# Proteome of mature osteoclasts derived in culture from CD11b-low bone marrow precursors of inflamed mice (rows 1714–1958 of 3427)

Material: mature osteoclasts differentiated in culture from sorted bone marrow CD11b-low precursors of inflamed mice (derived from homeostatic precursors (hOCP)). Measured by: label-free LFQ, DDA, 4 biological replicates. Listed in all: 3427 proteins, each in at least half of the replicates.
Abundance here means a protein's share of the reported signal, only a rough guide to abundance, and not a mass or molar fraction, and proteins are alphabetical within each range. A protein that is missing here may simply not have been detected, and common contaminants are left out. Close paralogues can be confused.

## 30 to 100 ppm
Acot13 [Q9CQR4]; Acot2/Acot1 [Q9QYR9]; Acot9 [Q9R0X4]; Acp1 [Q9D358]; Acsf3 [Q3URE1]; Actr1b [Q8R5C5]; Agfg1 [Q8K2K6]; Ahcyl1 [Q80SW1]; Akap8 [Q9DBR0]; Akr1b7 [P21300]; Apoo [Q9DCZ4]; Aqr [Q8CFQ3]; Arf6 [P62331]; Arfgef2 [A2A5R2]; Arl6ip5 [Q8R5J9]; Atp5mj [P56379]; Atrx [Q61687]; Atxn10 [P28658]; Bicd2 [Q921C5]; C3 [P01027]; Cbr4 [Q91VT4]; Cbx1 [P83917]; Cdc42se2 [Q8BGH7]; Chmp2a [Q9DB34]; Chmp5 [Q9D7S9]; Clip1 [Q922J3]; Cops6 [O88545]; Coq7 [P97478].
Cox7a2l [Q61387]; Cpne3 [Q8BT60]; Crat [P47934]; Csk [P41241]; Csnk2a2 [O54833]; Cst3 [P21460]; Ctnnd1 [P30999]; Cyba [Q61462]; Cybb [Q61093]; Cyth4 [Q80YW0]; Ddx3y [Q62095]; Dhrs7b [Q99J47]; Dis3 [Q9CSH3]; Dock7 [Q8R1A4]; Dynlt1 [P51807]; Ebp [P70245]; Ecsit [Q9QZH6]; Edf1 [Q9JMG1]; Eif2b2 [Q99LD9]; Eif2b4 [Q61749]; Elovl1 [Q9JLJ5]; Emc3 [Q99KI3]; Endog [O08600]; Eps15l1 [Q60902]; Fen1 [P39749]; Fgd3 [O88842]; Fkbp2 [P45878]; Galk1 [Q9R0N0].
Gatad2a [Q8CHY6]; Gigyf2 [Q6Y7W8]; Gltp [Q9JL62]; Gnai3 [Q9DC51]; Gng12 [Q9DAS9]; Golm1 [Q91XA2]; Gosr1 [O88630]; Gsk3b [Q9WV60]; Gstt1 [Q64471]; Gtf2f2 [Q8R0A0]; Hras/Kras [Q61411]; Hspa14 [Q99M31]; Hypk [Q9CR41]; Igbp1 [Q61249]; Ik [Q9Z1M8]; Ikbkg [O88522]; Impa2 [Q91UZ5]; Impdh1 [P50096]; Irf3 [P70671]; Lamp2 [P17047]; Lims1 [Q99JW4]; Lnpep [Q8C129]; Lrp1 [Q91ZX7]; Lrpap1 [P55302]; Lsp1 [P19973]; Mapkapk2 [P49138]; Mcl1 [P97287]; Mcts1/Mcts2 [Q9DB27].
Mgst3 [Q9CPU4]; Mob1a/Mob1b [Q921Y0]; Mphosph10 [Q810V0]; Mrpl19 [Q9D338]; Mrpl23 [O35972]; Mrpl41 [Q9CQN7]; Mrpl46 [Q9EQI8]; Mrpl50 [Q8VDT9]; Mrps23 [Q8VE22]; Mtx2 [O88441]; Mycbp [Q9EQS3]; Napg [Q9CWZ7]; Ndufab1 [Q9CR21]; Ndufaf2 [Q59J78]; Ndufb1 [P0DN34]; Ndufs4 [Q9CXZ1]; Nhp2 [Q9CRB2]; Nif3l1 [Q9EQ80]; Nsdhl [Q9R1J0]; Nup210 [Q9QY81]; Nutf2 [P61971]; Osbp [Q3B7Z2]; Oxsm [Q9D404]; Parvb [Q9ES46]; Pdcd10 [Q8VE70]; Pdk1 [Q8BFP9]; Pelo [Q80X73]; Piezo1 [E2JF22].
Pik3ap1 [Q9EQ32]; Pip4p2 [Q9CZX7]; Pira2 [F8VQ94]; Pkn1 [P70268]; Plaa [P27612]; Plpbp [Q9Z2Y8]; Pnpt1 [Q8K1R3]; Ppil1 [Q9D0W5]; Ppp1ca [P62137]; Ppp1r21 [Q3TDD9]; Ppp6c [Q9CQR6]; Prkra [Q9WTX2]; Purb [O35295]; Ranbp10 [Q6VN19]; Rbm28 [Q8CGC6]; Rbx1 [P62878]; Rer1 [Q9CQU3]; Ripk1 [Q60855]; Ripk3 [Q9QZL0]; Rpl22l1 [Q9D7S7]; Sar1a [P36536]; Sart3 [Q9JLI8]; Sbf1 [Q6ZPE2]; Scpep1 [Q920A5]; Sec11c [Q9D8V7]; Sec23a [Q01405]; Sephs1 [Q8BH69]; Slc25a1 [Q8JZU2].
Slc39a7 [Q31125]; Slc4a7 [Q8BTY2]; Smap [Q9R0P4]; Smc4 [Q8CG47]; Smchd1 [Q6P5D8]; Smpd1 [Q04519]; Sms [P97355]; Snx12 [O70493]; Snx9 [Q91VH2]; Son [Q9QX47]; Spag9 [Q58A65]; Spcs3 [Q6ZWQ7]; Sptlc1 [O35704]; Sptlc2 [P97363]; Srpra [Q9DBG7]; Stub1 [Q9WUD1]; Stx4 [P70452]; Stx8 [O88983]; Supt5h [O55201]; Syne3 [Q4FZC9]; Taok3 [Q8BYC6]; Tbc1d15 [Q9CXF4]; Tbk1 [Q9WUN2]; Tcerg1 [Q8CGF7]; Timm23 [Q9WTQ8]; Timm8a1 [Q9WVA2]; Timm9 [Q9WV98]; Tm9sf4 [Q8BH24].
Tma7 [Q8K003]; Tmed7 [D3YZZ5]; Tra2a [Q6PFR5]; Ttll12 [Q3UDE2]; Txlna [Q6PAM1]; Ube2g2 [P60605]; Ube2m [P61082]; Ube3a [O08759]; Ugp2 [Q91ZJ5]; Usp39 [Q3TIX9]; Utp14a [Q640M1]; Utp15 [Q8C7V3]; Vac14 [Q80WQ2]; Vps11 [Q91W86]; Vps39 [Q8R5L3]; Washc2 [Q6PGL7]; Wbp11 [Q923D5]; Wdr3 [Q8BHB4]; Wdr36 [Q3TAQ9]; Yme1l1 [O88967]; Zc3hav1 [Q3UPF5].

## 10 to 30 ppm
Aatf [Q9JKX4]; Abcd1 [P48410]; Abraxas2 [Q3TCJ1]; Acad8 [Q9D7B6]; Adgre5 [Q9Z0M6]; Ak3 [Q9WTP7]; Ap2s1 [P62743]; Appl1 [Q8K3H0]; Bms1 [Q6PGF5]; Brix1 [Q9DCA5]; Cnot1 [Q6ZQ08]; Cops8 [Q8VBV7]; Cstf1 [Q99LC2]; Ctbp2 [P56546]; Ddx42 [Q810A7]; Dnajc7 [Q9QYI3]; Dpm1 [O70152]; Elac2 [Q80Y81]; Eml4 [Q3UMY5]; Faf1 [P54731]; Fam234a [Q8C0Z1]; Fchsd2 [Q3USJ8]; Gba1 [P17439]; Gmds [Q8K0C9]; Gnl3 [Q8CI11]; Grsf1 [Q8C5Q4]; Ints3 [Q7TPD0]; Iscu [Q9D7P6]; Limd1 [Q9QXD8]; Lsm2 [O35900].
Matk [P41242]; Mki67 [E9PVX6]; Mmgt1 [Q8K273]; Mrpl44 [Q9CY73]; Nedd1 [P33215]; Nfs1 [Q9Z1J3]; Nt5c [Q9JM14]; Nup133 [Q8R0G9]; Nup43 [P59235]; Pom121 [Q8K3Z9]; Prmt5 [Q8CIG8]; Pwp2 [Q8BU03]; Pycr3 [Q9DCC4]; Rap1a [P62835]; Scamp1 [Q8K021]; Sec11a [Q9R0P6]; Sipa1 [P46062]; Stat3 [P42227]; Tbc1d10b [Q8BHL3]; Tbc1d5 [Q80XQ2]; Timm17a [Q9Z0V8]; Tmem205 [Q91XE8]; Uba3 [Q8C878]; Uba5 [Q8VE47]; Wdr7 [Q920I9]; Xpr1 [Q9Z0U0].